## Liver metabolites in mice after 8 weeks of a choline-deficient high-fat diet versus chow

Male C57BL/6J mice were kept for eight weeks on a choline-deficient, L-amino acid-defined high-fat diet, by which time collagen deposition in the liver is marked. They were compared with age-matched chow-fed mice. Polar liver metabolites were profiled by untargeted GC-MS of silylated extracts.

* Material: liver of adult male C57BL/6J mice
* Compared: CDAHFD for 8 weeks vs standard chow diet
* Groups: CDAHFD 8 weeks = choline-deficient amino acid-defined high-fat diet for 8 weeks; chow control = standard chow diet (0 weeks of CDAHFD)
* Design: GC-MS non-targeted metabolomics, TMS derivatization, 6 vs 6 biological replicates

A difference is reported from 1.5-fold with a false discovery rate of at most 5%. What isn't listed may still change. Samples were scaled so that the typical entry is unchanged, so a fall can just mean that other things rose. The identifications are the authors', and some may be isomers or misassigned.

Of 106 compounds tested, 14 were higher and 14 lower in “CDAHFD 8 weeks” than in “chow control”.

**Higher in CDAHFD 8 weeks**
Fructose 6-phosphate: 19-fold, 6/6 agree; N-Acetylaspartic acid: 16-fold, 6/6 agree; Maltotriose: 7-fold, 6/6 agree; Creatinine: 3.9-fold, 6/6 agree; Maltose: 3.9-fold, 6/6 agree; Ribulose 5-phosphate or Xylulose 5-phosphate: 2.9-fold, 6/6 agree; Cysteinesulfinic acid: 2.8-fold, 6/6 agree; Tagatose: 2.6-fold, 6/6 agree; Phosphoethanolamine: 2.5-fold, 6/6 agree; Aspartic acid: 2.1-fold, 6/6 agree; Malic acid: 2-fold, 6/6 agree; Glutamic acid: 2-fold, 6/6 agree; Fumaric acid: 1.9-fold, 6/6 agree; myo-Inositol: 1.5-fold, 6/6 agree.

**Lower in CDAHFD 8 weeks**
Inosine: 4.9-fold, 6/6 agree; beta-Alanine: 3.8-fold, 6/6 agree; Xanthosine: 3.4-fold, 6/6 agree; Hypoxanthine: 3-fold, 6/6 agree; Xanthine: 2.9-fold, 6/6 agree; Gluconic acid: 2.7-fold, 6/6 agree; Palmitic acid: 2.5-fold, 6/6 agree; Xylitol: 2.5-fold, 6/6 agree; Nicotinamide: 2.4-fold, 6/6 agree; Uridine: 2.1-fold, 6/6 agree; Adenosine: 2.1-fold, 6/6 agree; Ribose: 2.1-fold, 6/6 agree; Allantoin: 2-fold, 6/6 agree; Lauric acid: 2-fold, 6/6 agree.

The pentose phosphates ribulose or xylulose 5-phosphate rise 2.9-fold and fructose 6-phosphate 19-fold, consistent with increased pentose phosphate pathway activity. Cysteinesulfinic acid, a product of cysteine oxidation, rises 2.8-fold, while purine nucleosides, hypoxanthine, xanthine and allantoin fall. The liver is also fibrotic and inflamed at this stage, so shifts in cell composition add to the metabolic changes.